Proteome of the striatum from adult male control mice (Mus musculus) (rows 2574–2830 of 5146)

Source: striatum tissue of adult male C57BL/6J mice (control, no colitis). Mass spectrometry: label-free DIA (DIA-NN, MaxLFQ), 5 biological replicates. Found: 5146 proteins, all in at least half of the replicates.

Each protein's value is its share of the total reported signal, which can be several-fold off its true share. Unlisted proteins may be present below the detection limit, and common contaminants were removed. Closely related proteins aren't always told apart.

Tubgcp2 (Gamma-tubulin complex component 2): 29 ppm; Gpt2 (Alanine aminotransferase 2): 29 ppm; Mtmr1 (Phosphatidylinositol-3-phosphate phosphatase MTMR1): 29 ppm; Ubl7 (Ubiquitin-like protein 7): 29 ppm; Shtn1 (Shootin-1): 29 ppm; Zyg11b (Protein zyg-11 homolog B): 29 ppm; Pip5k1a (Phosphatidylinositol 4-phosphate 5-kinase type-1 alpha): 29 ppm; Ccm2 (Cerebral cavernous malformations protein 2 homolog): 29 ppm; Rpl28 (Large ribosomal subunit protein eL28): 29 ppm; Eif5a2 (Eukaryotic translation initiation factor 5A-2): 29 ppm; Cfap20 (Cilia- and flagella-associated protein 20): 29 ppm; Ndufa13 (NADH dehydrogenase [ubiquinone] 1 alpha subcomplex subunit 13): 29 ppm; Phka1 (Phosphorylase b kinase regulatory subunit alpha, skeletal muscle isoform): 29 ppm; Adi1 (Acireductone dioxygenase): 29 ppm; Rmnd5a (E3 ubiquitin-protein ligase RMND5A): 29 ppm; Max (Protein max): 29 ppm; Prps2 (Ribose-phosphate pyrophosphokinase 2): 29 ppm; Gdap1 (Ganglioside-induced differentiation-associated protein 1): 28 ppm; Wdr91 (WD repeat-containing protein 91): 28 ppm; Exosc6 (Exosome complex component MTR3): 28 ppm; Hypk (Huntingtin-interacting protein K): 28 ppm; Cryab (Alpha-crystallin B chain): 28 ppm; Bcl2l13 (Bcl-2-like protein 13): 28 ppm; C2cd5 (C2 domain-containing protein 5): 28 ppm; Mef2d (Myocyte-specific enhancer factor 2D): 28 ppm.
Rab3ip (Rab-3A-interacting protein): 28 ppm; Dusp3 (Dual specificity protein phosphatase 3): 28 ppm; Luc7l (Putative RNA-binding protein Luc7-like 1): 28 ppm; Dpp10 (Inactive dipeptidyl peptidase 10): 28 ppm; Dmwd (Dystrophia myotonica WD repeat-containing protein): 28 ppm; Gabbr2 (Gamma-aminobutyric acid type B receptor subunit 2): 28 ppm; Lzic (Protein LZIC): 28 ppm; Kazn (Kazrin): 28 ppm; Ythdc2 (3'-5' RNA helicase YTHDC2): 28 ppm; Rpa2 (Replication protein A 32 kDa subunit): 28 ppm; Tubgcp3 (Gamma-tubulin complex component 3): 28 ppm; Septin2 (Septin-2): 28 ppm; Gdpd1 (Lysophospholipase D GDPD1): 28 ppm; Fam117b (Protein FAM117B): 28 ppm; Epg5 (Ectopic P granules protein 5 homolog): 28 ppm; Gmeb2 (Glucocorticoid modulatory element-binding protein 2): 28 ppm; Tmem263 (Transmembrane protein 263): 28 ppm; Brd4 (Bromodomain-containing protein 4): 28 ppm; Pde6d (Retinal rod rhodopsin-sensitive cGMP 3',5'-cyclic phosphodiesterase subunit delta): 28 ppm; Arih2 (E3 ubiquitin-protein ligase ARIH2): 28 ppm; Txnl4a (Thioredoxin-like protein 4A): 28 ppm; Tbc1d15 (TBC1 domain family member 15): 28 ppm; Bcar1 (Breast cancer anti-estrogen resistance protein 1): 28 ppm; Syt5 (Synaptotagmin-5): 28 ppm; Usp31 (Ubiquitin-specific peptidase 31): 28 ppm.
Rab24 (Ras-related protein Rab-24): 28 ppm; Rock1 (Rho-associated protein kinase 1): 28 ppm; Uros (Uroporphyrinogen-III synthase): 28 ppm; Ank3 (Ankyrin-3): 28 ppm; Ptcd3 (Small ribosomal subunit protein mS39): 28 ppm; Kng1 (Kininogen-1): 28 ppm; Cavin1 (Caveolae-associated protein 1): 28 ppm; Ddi2 (Protein DDI1 homolog 2): 28 ppm; Dpp7 (Dipeptidyl peptidase 2): 28 ppm; Ctsb (Cathepsin B): 28 ppm; Exosc8 (Exosome complex component RRP43): 28 ppm; Terf2ip (Telomeric repeat-binding factor 2-interacting protein 1): 28 ppm; Gm16286 (Predicted gene 16286): 28 ppm; Apba2 (Amyloid-beta A4 precursor protein-binding family A member 2): 28 ppm; Golga3 (Golgin subfamily A member 3): 28 ppm; Scfd1 (Sec1 family domain-containing protein 1): 28 ppm; Exoc6 (Exocyst complex component 6): 28 ppm; Fcsk (L-fucose kinase): 28 ppm; Atp2b4 (Plasma membrane calcium-transporting ATPase 4): 28 ppm; Frrs1l (DOMON domain-containing protein FRRS1L): 28 ppm; Sec22b (Vesicle-trafficking protein SEC22b): 28 ppm; Ndufaf3 (NADH dehydrogenase [ubiquinone] 1 alpha subcomplex assembly factor 3): 28 ppm; Zfyve1 (Zinc finger FYVE domain-containing protein 1): 28 ppm; Pex5 (Peroxisomal targeting signal 1 receptor): 28 ppm; Ncoa7 (Nuclear receptor coactivator 7): 28 ppm.
Wrnip1 (ATPase WRNIP1): 28 ppm; Dennd1a (DENN domain-containing protein 1A): 28 ppm; Osbpl8 (Oxysterol-binding protein-related protein 8): 28 ppm; Stard7 (StAR-related lipid transfer protein 7, mitochondrial): 28 ppm; Icam5 (Intercellular adhesion molecule 5): 27 ppm; Agpat3 (1-acyl-sn-glycerol-3-phosphate acyltransferase gamma): 27 ppm; Dhrs1 (Dehydrogenase/reductase SDR family member 1): 27 ppm; Dync2i2 (Cytoplasmic dynein 2 intermediate chain 2): 27 ppm; Ubtf (Nucleolar transcription factor 1): 27 ppm; Smarcd3 (SWI/SNF-related matrix-associated actin-dependent regulator of chromatin subfamily D member 3): 27 ppm; Nrxn2 (Neurexin-2): 27 ppm; Scp2 (Sterol carrier protein 2): 27 ppm; Tspyl4 (Testis-specific Y-encoded-like protein 4): 27 ppm; Arfgap3 (ADP-ribosylation factor GTPase-activating protein 3): 27 ppm; Lrrc20 (Leucine-rich repeat-containing protein 20): 27 ppm; Flot2 (Flotillin-2): 27 ppm; Yrdc (Threonylcarbamoyl-AMP synthase): 27 ppm; Ccz1 (Vacuolar fusion protein CCZ1 homolog): 27 ppm; Nrxn3 (Neurexin-3): 27 ppm; Mrps34 (Small ribosomal subunit protein mS34): 27 ppm; Ankrd29 (Ankyrin repeat domain 29): 27 ppm; Akt2 (RAC-beta serine/threonine-protein kinase): 27 ppm; Phb2 (Prohibitin-2): 27 ppm; Wdr11 (WD repeat-containing protein 11): 27 ppm; Agtpbp1 (Cytosolic carboxypeptidase 1): 27 ppm.
Hlcs (Biotin--protein ligase): 27 ppm; Fam151b (Protein FAM151B): 27 ppm; Tbrg4 (FAST kinase domain-containing protein 4): 27 ppm; Ptpre (Receptor-type tyrosine-protein phosphatase epsilon): 27 ppm; Cab39l (Calcium-binding protein 39-like): 27 ppm; Fbxw5 (F-box/WD repeat-containing protein 5): 27 ppm; Dap3 (Small ribosomal subunit protein mS29): 27 ppm; Ca5b (Carbonic anhydrase 5B, mitochondrial): 27 ppm; Ppp1r18 (Phostensin): 27 ppm; Otud4 (OTU domain-containing protein 4): 27 ppm; Ctif (CBP80/20-dependent translation initiation factor): 27 ppm; Ssrp1 (FACT complex subunit SSRP1): 27 ppm; Rtn4ip1 (NAD(P)H oxidoreductase RTN4IP1, mitochondrial): 27 ppm; Rac1 (Ras-related C3 botulinum toxin substrate 1): 27 ppm; Cert1 (Ceramide transfer protein): 27 ppm; Zyx (Zyxin): 27 ppm; Nanp (N-acylneuraminate-9-phosphatase): 27 ppm; Mlycd (Malonyl-CoA decarboxylase, mitochondrial): 27 ppm; Tax1bp1 (Tax1-binding protein 1 homolog): 27 ppm; Dgke (Diacylglycerol kinase epsilon): 27 ppm; Exoc6b (Exocyst complex component 6B): 27 ppm; Emd (Emerin): 27 ppm; Gprin3 (G protein-regulated inducer of neurite outgrowth 3): 27 ppm; Gria2 (Glutamate receptor 2): 27 ppm; Rcn2 (Reticulocalbin-2): 27 ppm.
Mcat (Malonyl-CoA-acyl carrier protein transacylase, mitochondrial): 27 ppm; Kif1b (Kinesin-like protein KIF1B): 27 ppm; P33monox (Putative monooxygenase p33MONOX): 27 ppm; Samm50 (Sorting and assembly machinery component 50 homolog): 27 ppm; Cpsf1 (Cleavage and polyadenylation specificity factor subunit 1): 27 ppm; Gmppa (Mannose-1-phosphate guanylyltransferase regulatory subunit alpha): 27 ppm; Tp53bp1 (TP53-binding protein 1): 27 ppm; Tbc1d22a (TBC1 domain family member 22A): 27 ppm; Rnf220 (E3 ubiquitin-protein ligase Rnf220): 27 ppm; Cdh2 (Cadherin-2): 27 ppm; Rps19 (Small ribosomal subunit protein eS19): 27 ppm; Ccdc92 (Coiled-coil domain-containing protein 92): 26 ppm; Slc44a1 (Choline transporter-like protein 1): 26 ppm; Dyrk1a (Dual specificity tyrosine-phosphorylation-regulated kinase 1A): 26 ppm; Plekhd1 (Pleckstrin homology domain-containing family D member 1): 26 ppm; Sec23b (Protein transport protein Sec23B): 26 ppm; Poldip2 (Polymerase delta-interacting protein 2): 26 ppm; Cnksr2 (Connector enhancer of kinase suppressor of ras 2): 26 ppm; Pik3cb (Phosphatidylinositol 4,5-bisphosphate 3-kinase catalytic subunit beta isoform): 26 ppm; Ppp6r3 (Serine/threonine-protein phosphatase 6 regulatory subunit 3): 26 ppm; Rufy2 (RUN and FYVE domain-containing protein 2): 26 ppm; Rbm26 (RNA-binding protein 26): 26 ppm; Tbc1d25 (TBC1 domain family member 25): 26 ppm; Map1s (Microtubule-associated protein 1S): 26 ppm; D17h6s53e (Uncharacterized protein C6orf47 homolog): 26 ppm.
Ablim2 (Actin-binding LIM protein 2): 26 ppm; Rims1 (Regulating synaptic membrane exocytosis protein 1): 26 ppm; Agt (Angiotensinogen): 26 ppm; Cntfr (Ciliary neurotrophic factor receptor subunit alpha): 26 ppm; Macroh2a1 (Core histone macro-H2A.1): 26 ppm; Wdr70 (WD repeat-containing protein 70): 26 ppm; Nell2 (Protein kinase C-binding protein NELL2): 26 ppm; Elac1 (Zinc phosphodiesterase ELAC protein 1): 26 ppm; Vps16 (Vacuolar protein sorting-associated protein 16 homolog): 26 ppm; Baiap3 (BAI1-associated protein 3): 26 ppm; Rab28 (Ras-related protein Rab-28): 26 ppm; Shank3 (SH3 and multiple ankyrin repeat domains protein 3): 26 ppm; Nup133 (Nuclear pore complex protein Nup133): 26 ppm; Ppm1e (Protein phosphatase 1E): 26 ppm; Kcnd2 (A-type voltage-gated potassium channel KCND2): 26 ppm; Tmed7 (Transmembrane p24-trafficking protein 7): 26 ppm; Parvb (Beta-parvin): 26 ppm; Mettl13 (eEF1A lysine and N-terminal methyltransferase): 26 ppm; Akap9 (A-kinase anchor protein 9): 26 ppm; Rbck1 (RanBP-type and C3HC4-type zinc finger-containing protein 1): 26 ppm; Pi4kb (Phosphatidylinositol 4-kinase beta): 26 ppm; Stard5 (StAR-related lipid transfer protein 5): 26 ppm; Stim1 (Stromal interaction molecule 1): 26 ppm; Ddhd2 (Triacylglycerol hydrolase DDHD2): 26 ppm; Tgfbrap1 (Transforming growth factor-beta receptor-associated protein 1): 26 ppm.
Smarca4 (SWI/SNF-related matrix-associated actin-dependent regulator of chromatin subfamily A member 4): 26 ppm; Mrpl58 (Large ribosomal subunit protein mL62): 26 ppm; Trim36 (E3 ubiquitin-protein ligase Trim36): 26 ppm; Poglut1 (Protein O-glucosyltransferase 1): 26 ppm; Zswim8 (Zinc finger SWIM domain-containing protein 8): 26 ppm; Atp9a (Probable phospholipid-transporting ATPase IIA): 26 ppm; Ist1 (IST1 homolog): 26 ppm; Psmg1 (Proteasome assembly chaperone 1): 26 ppm; Xrcc5 (X-ray repair cross-complementing protein 5): 26 ppm; Hdac10 (Polyamine deacetylase HDAC10): 26 ppm; Snx7 (Sorting nexin-7): 26 ppm; Sart1 (U4/U6.U5 tri-snRNP-associated protein 1): 25 ppm; Agpat4 (1-acyl-sn-glycerol-3-phosphate acyltransferase delta): 25 ppm; Mdp1 (Magnesium-dependent phosphatase 1): 25 ppm; Jakmip1 (Janus kinase and microtubule-interacting protein 1): 25 ppm; Rars2 (Probable arginine--tRNA ligase, mitochondrial): 25 ppm; Strbp (Spermatid perinuclear RNA-binding protein): 25 ppm; Nup88 (Nuclear pore complex protein Nup88): 25 ppm; Cdc73 (Parafibromin): 25 ppm; Ranbp2 (E3 SUMO-protein ligase RanBP2): 25 ppm; Dcaf6 (DDB1- and CUL4-associated factor 6): 25 ppm; Rufy1 (RUN and FYVE domain-containing protein 1): 25 ppm; Golga4 (Golgin subfamily A member 4): 25 ppm; Commd1 (COMM domain-containing protein 1): 25 ppm; Dbt (Lipoamide acyltransferase component of branched-chain alpha-keto acid dehydrogenase complex, mitochondrial): 25 ppm.
Fubp3 (Far upstream element (FUSE)-binding protein 3): 25 ppm; Pcmtd1 (Protein-L-isoaspartate O-methyltransferase domain-containing protein 1): 25 ppm; Znf638 (Zinc finger protein 638): 25 ppm; Pnpla8 (Calcium-independent phospholipase A2-gamma): 25 ppm; Ncam2 (Neural cell adhesion molecule 2): 25 ppm; Cntnap2 (Contactin-associated protein-like 2): 25 ppm; Ash2l (Set1/Ash2 histone methyltransferase complex subunit ASH2): 25 ppm; Ascc1 (Activating signal cointegrator 1 complex subunit 1): 25 ppm; Phkg1 (Phosphorylase b kinase gamma catalytic chain, skeletal muscle/heart isoform): 25 ppm; Stk11 (Serine/threonine-protein kinase STK11): 25 ppm; Ak2 (Adenylate kinase 2, mitochondrial): 25 ppm; Prrc2b (Protein PRRC2B): 25 ppm; Vps33a (Vacuolar protein sorting-associated protein 33A): 25 ppm; Zmiz2 (Zinc finger MIZ domain-containing protein 2): 25 ppm; Anapc7 (Anaphase-promoting complex subunit 7): 25 ppm; Psme3 (Proteasome activator complex subunit 3): 25 ppm; Pkn1 (Serine/threonine-protein kinase N1): 25 ppm; Sec16a (Protein transport protein Sec16A): 25 ppm; Rftn2 (Raftlin-2): 25 ppm; Ppp1r8 (Nuclear inhibitor of protein phosphatase 1): 25 ppm; Trappc6b (Trafficking protein particle complex subunit 6B): 25 ppm; Faah (Fatty-acid amide hydrolase 1): 25 ppm; Vps18 (Vacuolar protein sorting-associated protein 18 homolog): 25 ppm; Sirt5 (NAD-dependent protein deacylase sirtuin-5, mitochondrial): 25 ppm; Swap70 (Switch-associated protein 70): 25 ppm.
Dvl1 (Segment polarity protein dishevelled homolog DVL-1): 25 ppm; Polr3b (DNA-directed RNA polymerase III subunit RPC2): 25 ppm; Pdlim4 (PDZ and LIM domain protein 4): 25 ppm; Tmx4 (Thioredoxin-related transmembrane protein 4): 25 ppm; Aldh16a1 (Aldehyde dehydrogenase family 16 member A1): 25 ppm; Arhgef1 (Rho guanine nucleotide exchange factor 1): 25 ppm; Mrps28 (Small ribosomal subunit protein bS1m): 25 ppm; Tsr2 (Pre-rRNA-processing protein TSR2 homolog): 25 ppm; Elac2 (Zinc phosphodiesterase ELAC protein 2): 25 ppm; Dhrs4 (Dehydrogenase/reductase SDR family member 4): 25 ppm; Anapc4 (Anaphase-promoting complex subunit 4): 25 ppm; Rbm12 (RNA-binding protein 12): 24 ppm; Ahnak (AHNAK nucleoprotein (desmoyokin)): 24 ppm; Lrrc59 (Leucine-rich repeat-containing protein 59): 24 ppm; Rtkn (Rhotekin): 24 ppm; Pomgnt2 (Protein O-linked-mannose beta-1,4-N-acetylglucosaminyltransferase 2): 24 ppm; Sorcs1 (VPS10 domain-containing receptor SorCS1): 24 ppm; Eef1e1 (Eukaryotic translation elongation factor 1 epsilon-1): 24 ppm; Nudt12 (NAD-capped RNA hydrolase NUDT12): 24 ppm; Dnajc13 (DnaJ heat shock protein family (Hsp40) member C13): 24 ppm; Fip1l1 (Pre-mRNA 3'-end-processing factor FIP1): 24 ppm; Usp4 (Ubiquitin carboxyl-terminal hydrolase 4): 24 ppm; Fchsd2 (F-BAR and double SH3 domains protein 2): 24 ppm; Rb1cc1 (RB1-inducible coiled-coil protein 1): 24 ppm; Pikfyve (1-phosphatidylinositol 3-phosphate 5-kinase): 24 ppm.
Ubr3 (E3 ubiquitin-protein ligase UBR3): 24 ppm; Maoa (Amine oxidase [flavin-containing] A): 24 ppm; Stxbp6 (Syntaxin-binding protein 6): 24 ppm; Vac14 (Protein VAC14 homolog): 24 ppm; Cc2d1b (Coiled-coil and C2 domain-containing protein 1B): 24 ppm; Tmed8 (Protein TMED8): 24 ppm; Nek7 (Serine/threonine-protein kinase Nek7): 24 ppm.